Glycogen-binding subunit 76A (Gbs-76A) in Drosophila melanogaster

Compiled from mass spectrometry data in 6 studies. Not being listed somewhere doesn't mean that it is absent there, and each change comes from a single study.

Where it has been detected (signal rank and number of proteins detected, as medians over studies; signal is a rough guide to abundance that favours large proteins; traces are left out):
- prepupa | #2400 of 6900 (1 study)
- whole body | #1700 of 3100 (3 studies, 1200 to 2500)
- larva | #2800 of 5100 (2 studies, 2600 to 3100)

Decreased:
- salm knockdown vs wild type, in indirect flight muscles of adult Drosophila melanogaster: 4.8-fold (n=2)

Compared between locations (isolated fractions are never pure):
- jump muscle vs flight muscle, in Drosophila melanogaster: 19-fold lower (n=2)